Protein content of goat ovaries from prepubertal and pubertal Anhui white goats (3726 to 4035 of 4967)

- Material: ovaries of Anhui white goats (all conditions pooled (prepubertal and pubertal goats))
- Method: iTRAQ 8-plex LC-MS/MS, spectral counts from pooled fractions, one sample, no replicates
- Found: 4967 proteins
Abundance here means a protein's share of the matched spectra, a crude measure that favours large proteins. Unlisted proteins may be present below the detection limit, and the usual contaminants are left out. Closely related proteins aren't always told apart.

rank	gene_or_accession	protein	share (ppm)
3726	NDUFS6	NADH dehydrogenase [ubiquinone] iron-sulfur protein 6, mitochondrial	50
3727	ENDOG	Endonuclease	50
3728	NUP43	Nucleoporin 43	50
3729	RPTOR	Regulatory associated protein of MTOR complex 1	50
3730	EXOSC4	Exosome complex component RRP41	50
3731	PLTP	Phospholipid transfer protein	50
3732	COA7	Cytochrome c oxidase assembly factor 7	50
3733	TERF2IP	Telomeric repeat-binding factor 2-interacting protein 1	50
3734	INTS7	Integrator complex subunit 7	50
3735	CHIA	Acidic mammalian chitinase	50
3736	LPCAT2	Lysophosphatidylcholine acyltransferase 2	50
3737	CNTNAP1	Contactin associated protein 1	50
3738	FZD7	Frizzled class receptor 7	50
3739	TMEM33	Transmembrane protein 33	50
3740	TMED1	Transmembrane p24 trafficking protein 1	50
3741	MRPS17	Small ribosomal subunit protein uS17m	50
3742	AMFR	E3 ubiquitin-protein ligase AMFR	50
3743	INTS8	Integrator complex subunit 8	50
3744	CHMP2B	Charged multivesicular body protein 2B	50
3745	CTSC	Dipeptidyl peptidase 1	50
3746	MFAP1	Microfibril associated protein 1	50
3747	A0A452EHP7	Beta-arrestin-1	50
3748	CSNK2B	Casein kinase II subunit beta	50
3749	HOMER3	Homer protein homolog 3	50
3750	COMMD2	COMM domain containing 2	50
3751	AGAP3	Arf-GAP with GTPase, ANK repeat and PH domain-containing protein 3	50
3752	ITCH	E3 ubiquitin-protein ligase	50
3753	PPP1R12B	Protein phosphatase 1 regulatory subunit	50
3754	SGCE	Epsilon-sarcoglycan	50
3755	SNX17	Sorting nexin-17	50
3756	TSSC4	U5 small nuclear ribonucleoprotein TSSC4	50
3757	ERBIN	Erbin	50
3758	RUSF1	RUS family member 1	50
3759	FXN	Frataxin, mitochondrial	50
3760	LOC102169098	MAGE domain-containing protein	50
3761	MPDU1	Mannose-P-dolichol utilization defect 1 protein	50
3762	ADGRL2	Adhesion G protein-coupled receptor L2	50
3763	LOC108635484	Protein kinase domain-containing protein	50
3764	ATXN1	Ataxin 1	50
3765	ENGASE	Cytosolic endo-beta-N-acetylglucosaminidase	50
3766	LOC102187672	Galectin	50
3767	NXN	Nucleoredoxin	50
3768	MASP2	Complement C1s subcomponent	50
3769	TRAFD1	TRAF-type zinc finger domain-containing protein 1	50
3770	LIMD1	LIM domain-containing protein 1	50
3771	MIEF1	Mitochondrial elongation factor 1	50
3772	RPIA	Ribose-5-phosphate isomerase	50
3773	PELO	Protein pelota homolog	50
3774	RALBP1	RalA-binding protein 1	50
3775	ITGA3	Integrin subunit alpha 3	50
3776	DTYMK	Thymidylate kinase	50
3777	MRPL13	Large ribosomal subunit protein uL13m	50
3778	TSR1	Pre-rRNA-processing protein TSR1 homolog	50
3779	BAG5	BAG family molecular chaperone regulator 5	50
3780	OSBPL8	Oxysterol-binding protein	50
3781	DTNB	Dystrobrevin	50
3782	LOC102191494	Mitochondrial import inner membrane translocase subunit TIM23	50
3783	SORT1	Sortilin	50
3784	CEP120	Centrosomal protein of 120 kDa	50
3785	IGBP1	Immunoglobulin binding protein 1	50
3786	AMACR	Alpha-methylacyl-CoA racemase	50
3787	PYROXD2	Pyridine nucleotide-disulfide oxidoreductase domain-containing protein 2	50
3788	ARHGEF40	Rho guanine nucleotide exchange factor 40	50
3789	ALG1	Chitobiosyldiphosphodolichol beta-mannosyltransferase	50
3790	XIRP1	Xin actin binding repeat containing 1	50
3791	ZC3H11A	Zinc finger CCCH-type containing 11A	50
3792	CYP1B1	Cytochrome P450 family 1 subfamily B member 1	50
3793	ITPRID2	ITPR interacting domain containing 2	50
3794	MAGI1	Membrane-associated guanylate kinase, WW and PDZ domain-containing protein 1	50
3795	CMSS1	Cms1 ribosomal small subunit homolog	50
3796	MTIF2	Translation initiation factor IF-2, mitochondrial	50
3797	AAK1	AP2-associated protein kinase 1	50
3798	ARHGEF10	Rho guanine nucleotide exchange factor 10	50
3799	NR2C2	Nuclear receptor subfamily 2 group C member 2	50
3800	SRPX2	Sushi repeat-containing protein SRPX2	50
3801	FAM114A2	Family with sequence similarity 114 member A2	50
3802	A0A452DP22	SH3 domain-containing protein	50
3803	POLB	DNA polymerase	50
3804	LARS2	leucine--tRNA ligase	50
3805	VPS41	Vacuolar protein sorting-associated protein 41 homolog	50
3806	RRP9	U3 small nucleolar RNA-interacting protein 2	50
3807	PPP4R2	Protein phosphatase 4 regulatory subunit 2	50
3808	LOC108636029	Synaptosomal-associated protein	50
3809	TCAF1	TRPM8 channel associated factor 1	50
3810	DCAF1	DDB1- and CUL4-associated factor 1	50
3811	ZFAND2B	Zinc finger AN1-type containing 2B	50
3812	ISY1	Pre-mRNA-splicing factor ISY1 homolog	50
3813	TSPYL5	Testis-specific Y-encoded-like protein 5	50
3814	TRIM24	RING-type E3 ubiquitin transferase	50
3815	SENP3	SUMO specific peptidase 3	50
3816	SLAIN2	SLAIN motif family member 2	50
3817	LARP4B	La ribonucleoprotein 4B	50
3818	ZNF451	E3 SUMO-protein ligase ZNF451	50
3819	KIAA2013	KIAA2013	50
3820	LUZP1	Leucine zipper protein 1	50
3821	PTN	Pleiotrophin	50
3822	CD74	Ia antigen-associated invariant chain	50
3823	RERG	Ras-related and estrogen-regulated growth inhibitor	50
3824	SMCO3	NAD(P)(+)--arginine ADP-ribosyltransferase	50
3825	ENSA	Alpha-endosulfine	50
3826	A0A8C2NCJ6	Ubiquitin-like domain-containing protein	50
3827	M6PR	Cation-dependent mannose-6-phosphate receptor	50
3828	A0A8C2NCT0	CCHC-type domain-containing protein	50
3829	CRABP2	Cellular retinoic acid binding protein 2	50
3830	GTF3C2	General transcription factor 3C polypeptide 2	50
3831	PDCD2	Programmed cell death protein 2	50
3832	DPY19L3	Dpy-19 like C-mannosyltransferase 3	50
3833	A0A8C2R193	5'-nucleotidase	50
3834	VPS37B	VPS37B subunit of ESCRT-I	50
3835	CALCOCO1	Calcium-binding and coiled-coil domain-containing protein 1	50
3836	RSRC2	Arginine/serine-rich coiled-coil protein 2	50
3837	A0A452EWD4	NADH dehydrogenase [ubiquinone] iron-sulfur protein 5	50
3838	NAA35	N-alpha-acetyltransferase 35, NatC auxiliary subunit	50
3839	SRPK1	non-specific serine/threonine protein kinase	50
3840	TBCK	TBC domain-containing protein kinase-like protein	50
3841	CXXC1	CXXC-type zinc finger protein 1	50
3842	MAN2A2	Alpha-mannosidase	50
3843	GLCE	heparosan-N-sulfate-glucuronate 5-epimerase	50
3844	MDC1	Mediator of DNA damage checkpoint protein 1	50
3845	TAB1	TGF-beta-activated kinase 1 and MAP3K7-binding protein 1	50
3846	PEX5	Peroxisomal targeting signal 1 receptor	50
3847	TOR1B	Torsin	50
3848	USP25	Ubiquitin carboxyl-terminal hydrolase 25	50
3849	NSMAF	Neutral sphingomyelinase activation associated factor	50
3850	VIRMA	Vir like m6A methyltransferase associated	50
3851	PARP4	Poly [ADP-ribose] polymerase	50
3852	ITPKB	Kinase	50
3853	P3H4	Endoplasmic reticulum protein SC65	50
3854	PLCD3	Phosphoinositide phospholipase C	50
3855	DCP1A	5'-(N(7)-methylguanosine 5'-triphospho)-[mRNA] hydrolase	50
3856	HDAC4	Histone deacetylase	50
3857	PARP14	Poly [ADP-ribose] polymerase	50
3858	RABGEF1	Rab5 GDP/GTP exchange factor	50
3859	DIPK2A	Divergent protein kinase domain 2A	50
3860	ZC3H13	Zinc finger CCCH-type containing 13	50
3861	SEPHS2	Selenide, water dikinase 2	50
3862	TPST1	Protein-tyrosine sulfotransferase	50
3863	RFX5	Regulatory factor X5	50
3864	VPS13A	Vacuolar protein sorting 13 homolog A	50
3865	COG7	Conserved oligomeric Golgi complex subunit 7	50
3866	FHIP2A	FHF complex subunit HOOK interacting protein 2A	50
3867	LIPE	Hormone-sensitive lipase	50
3868	RALGPS2	Ral GEF with PH domain and SH3 binding motif 2	50
3869	ARID4A	AT-rich interactive domain-containing protein 4A	50
3870	L2HGDH	L-2-hydroxyglutarate dehydrogenase, mitochondrial	50
3871	RBPJ	Recombining binding protein suppressor of hairless	50
3872	CHD2	Chromodomain helicase DNA binding protein 2	50
3873	BCKDK	Protein-serine/threonine kinase	50
3874	FCGBP	Fc gamma binding protein	50
3875	ARHGAP6	Rho GTPase-activating protein 36	50
3876	LCLAT1	Lysocardiolipin acyltransferase 1	50
3877	LOC108634705	Mitotic-spindle organizing protein 2B	50
3878	SQSTM1	Sequestosome-1	50
3879	PDE5A	Phosphodiesterase	50
3880	MRPL43	Large ribosomal subunit protein mL43	50
3881	GANC	Glucosidase alpha, neutral C	50
3882	AUP1	Lipid droplet-regulating VLDL assembly factor AUP1	50
3883	POLR1E	RNA polymerase I subunit E	50
3884	STRN4	Striatin-4	50
3885	HK2	Hexokinase-2	50
3886	FMNL3	Formin like 3	50
3887	STK4	Serine/threonine-protein kinase 4	50
3888	CBR3	Carbonyl reductase (NADPH)	50
3889	GSK3B5	Glycogen synthase kinase-3 beta	50
3890	ALDOB	Fructose-bisphosphate aldolase	50
3891	ABCC3	Multidrug resistance-associated protein 1	50
3892	CLIC2	Chloride intracellular channel protein 2	50
3893	SMARCA1	SNF2 related chromatin remodeling ATPase 1	50
3894	PHF8	Histone lysine demethylase PHF8	50
3895	PPP1R10	Serine/threonine-protein phosphatase 1 regulatory subunit 10	50
3896	NCOR1	Nuclear receptor corepressor 1	50
3897	CSNK1D	non-specific serine/threonine protein kinase	50
3898	CPNE2	Copine-2	50
3899	DAAM2	Dishevelled associated activator of morphosis 2	50
3900	THBS3	Thrombospondin-3	50
3901	PHLDB2	Pleckstrin homology like domain family B member 2	50
3902	ANKS3	Ankyrin repeat and sterile alpha motif domain containing 3	50
3903	SMARCA4	SWI/SNF related BAF chromatin remodeling complex subunit ATPase 4	50
3904	SF3B5	Splicing factor 3B subunit 5	40
3905	A0A452DQW4	EGF-like domain-containing protein	40
3906	YARS2	Tyrosine--tRNA ligase	40
3907	COMTD1	Catechol-O-methyltransferase domain containing 1	40
3908	NTMT1	N-terminal Xaa-Pro-Lys N-methyltransferase 1	40
3909	SETD3	protein-histidine N-methyltransferase	40
3910	SF3B6	Splicing factor 3B subunit 6	40
3911	BET1L	BET1-like protein	40
3912	LYPLAL1	Lysophospholipase-like protein 1	40
3913	A0A452E5G8	Apoptosis and caspase activation inhibitor	40
3914	CCNYL1	Cyclin Y like 1	40
3915	A0A452E6R6	Scavenger receptor cysteine-rich domain-containing protein DMBT1	40
3916	AP1S1	AP complex subunit sigma	40
3917	PCYT2	Ethanolamine-phosphate cytidylyltransferase	40
3918	AGPAT5	1-acylglycerol-3-phosphate O-acyltransferase 5	40
3919	MAP3K7	Mitogen-activated protein kinase kinase kinase 7	40
3920	PSMG1	Proteasome assembly chaperone 1	40
3921	FRMD4A	FERM domain containing 4A	40
3922	LDB1	LIM domain binding 1	40
3923	LOC102190581	C2H2-type domain-containing protein	40
3924	S100A12	Protein S100	40
3925	RFTN1	Raftlin, lipid raft linker 1	40
3926	PPIG	peptidylprolyl isomerase	40
3927	RBKS	Ribokinase	40
3928	DENND4B	DENN domain containing 4B	40
3929	SLC30A9	Proton-coupled zinc antiporter SLC30A9, mitochondrial	40
3930	NDUFAB1	Acyl carrier protein	40
3931	GPSM1	G protein signaling modulator 1	40
3932	MAPK7	Mitogen-activated protein kinase	40
3933	PRXL2B	Peroxiredoxin like 2B	40
3934	RNF123	E3 ubiquitin-protein ligase RNF123	40
3935	UBL5	Ubiquitin-like protein 5	40
3936	SEPP1	Selenoprotein P1	40
3937	ABCG2	Broad substrate specificity ATP-binding cassette transporter ABCG2	40
3938	GHITM	Growth hormone inducible transmembrane protein	40
3939	LSM7	LSM7 homolog, U6 small nuclear RNA and mRNA degradation associated	40
3940	A0A8C2XSS2	Coatomer subunit zeta	40
3941	CRAT	Carnitine O-acetyltransferase	40
3942	A0A8C2SB25	MPN domain-containing protein	40
3943	REX1BD	Required for excision 1-B domain containing	40
3944	A0A8C2S7S4	Serine/threonine-protein kinase VRK3	40
3945	IL16	Pro-interleukin-16	40
3946	A0A8C2RIF6	ubiquitinyl hydrolase 1	40
3947	A0A8C2R4D3	Ammonium transporter Rh type A	40
3948	DCAKD	Dephospho-CoA kinase domain-containing protein	40
3949	A0A8C2QT01	Collagen IV NC1 domain-containing protein	40
3950	SDC2	Syndecan	40
3951	OCIAD2	OCIA domain containing 2	40
3952	A0A8C2Y2Z0	Phosphatidylinositol 4-phosphate 3-kinase C2 domain-containing subunit alpha	40
3953	CNPY3	Protein canopy homolog 3	40
3954	A0A8C2Y1Z2	Fibulin-2	40
3955	PHF23	PHD finger protein 23	40
3956	URB2	URB2 ribosome biosis homolog	40
3957	RWDD4	RWD domain containing 4	40
3958	SEPTIN3	Neuronal-specific septin-3	40
3959	A0A8C2PHZ0	Selenoprotein F	40
3960	A0A8C2PI76	Kunitz-type protease inhibitor 2	40
3961	A0A8C2PKQ9	Gastric triacylglycerol lipase	40
3962	MICU1	Calcium uptake protein 1, mitochondrial	40
3963	LSM4	LSM4 homolog, U6 small nuclear RNA and mRNA degradation associated	40
3964	A0A8C2R266	EMI domain-containing protein	40
3965	COMMD4	COMM domain containing 4	40
3966	MRPL28	Large ribosomal subunit protein bL28m	40
3967	A0A8C2RBV5	Uncharacterized protein	40
3968	RIOK1	Serine/threonine-protein kinase RIO1	40
3969	OGFOD1	Prolyl 3-hydroxylase OGFOD1	40
3970	CNTROB	Centrobin, centriole duplication and spindle assembly protein	40
3971	CD2BP2	CD2 antigen cytoplasmic tail-binding protein 2	40
3972	A0A8C2SDH9	Nucleolar protein 10	40
3973	ADISSP	Adipose-secreted signaling protein	40
3974	A0A8C2N9A2	Mitochondrial cytochrome c oxidase subunit VIc/VIIs domain-containing protein	40
3975	INTS5	Integrator complex subunit 5	40
3976	LAMTOR3	Ragulator complex protein LAMTOR3	40
3977	VKORC1	vitamin-K-epoxide reductase (warfarin-sensitive)	40
3978	PCLO	Protein piccolo	40
3979	CST3	Cystatin C	40
3980	RER1	Protein RER1	40
3981	CYBC1	Essential for reactive oxygen species protein	40
3982	RAB21	Ras-related protein Rab-21	40
3983	ZNF407	Zinc finger protein 407	40
3984	A0A452DKF9	Acyl-coenzyme A thioesterase 13	40
3985	ARHGAP25	Rho GTPase activating protein 25	40
3986	A0A452G621	Protein kinase C alpha	40
3987	PRAF2	PRA1 family protein	40
3988	A0A8C2NUH9	Thymosin beta	40
3989	RALA	small monomeric GTPase	40
3990	PPA1	inorganic diphosphatase	40
3991	A0A452G0W8	Endonuclease/exonuclease/phosphatase domain-containing protein	40
3992	TUBB3	Tubulin beta chain	40
3993	A0A8C2SEB4	C2 domain-containing protein	40
3994	A0A8C2RBF5	Plectin	40
3995	CTSO	Cathepsin O	40
3996	ODAD4	Outer dynein arm-docking complex subunit 4	40
3997	GOSR2	Golgi SNAP receptor complex member 2	40
3998	GNG5	Guanine nucleotide-binding protein subunit gamma	40
3999	C1D	Nuclear nucleic acid-binding protein C1D	40
4000	PTS	6-pyruvoyl tetrahydrobiopterin synthase	40
4001	NDUFS4	NADH dehydrogenase [ubiquinone] iron-sulfur protein 4, mitochondrial	40
4002	PRPF38A	Pre-mRNA-splicing factor 38A	40
4003	KLHL25	Kelch-like protein 25	40
4004	CD68	Macrosialin	40
4005	MARCKSL1	MARCKS-related protein	40
4006	MRPS18B	Small ribosomal subunit protein mS40	40
4007	PBX2	PBX homeobox 2	40
4008	UBA5	Ubiquitin-like modifier-activating enzyme 5	40
4009	ARL6IP1	ARL6 interacting reticulophagy regulator 1	40
4010	SLIRP	SRA stem-loop-interacting RNA-binding protein, mitochondrial	40
4011	CETN2	Centrin 2	40
4012	SNAPIN	SNARE-associated protein Snapin	40
4013	FGF2	Fibroblast growth factor	40
4014	AGPAT1	1-acyl-sn-glycerol-3-phosphate acyltransferase	40
4015	NDUFB2	NADH dehydrogenase [ubiquinone] 1 beta subcomplex subunit 2, mitochondrial	40
4016	DNAJB6	DnaJ heat shock protein family (Hsp40) member B6	40
4017	A0A8C2NVA7	Uncharacterized protein	40
4018	PTPN1	Tyrosine-protein phosphatase non-receptor type	40
4019	AASDHPPT	L-aminoadipate-semialdehyde dehydrogenase-phosphopantetheinyl transferase	40
4020	LIMCH1	LIM and calponin homology domains 1	40
4021	FOXRED1	FAD-dependent oxidoreductase domain-containing protein 1	40
4022	PLCG2	1-phosphatidylinositol 4,5-bisphosphate phosphodiesterase gamma	40
4023	BIRC2	Baculoviral IAP repeat containing 2	40
4024	CROT	Peroxisomal carnitine O-octanoyltransferase	40
4025	SDCBP	Syndecan binding protein	40
4026	COQ6	Ubiquinone biosynthesis monooxygenase COQ6, mitochondrial	40
4027	PTP4A1	Protein tyrosine phosphatase 4A1	40
4028	WDR46	WD repeat-containing protein 46	40
4029	PYM1	PYM homolog 1, exon junction complex associated factor	40
4030	RIOX2	Bifunctional lysine-specific demethylase and histidyl-hydroxylase	40
4031	ENPP2	Autotaxin	40
4032	CRTC3	CREB regulated transcription coactivator 3	40
4033	WDR55	WD repeat-containing protein 55	40
4034	HLCS	Holocarboxylase synthetase	40
4035	ATG5	Autophagy protein 5	40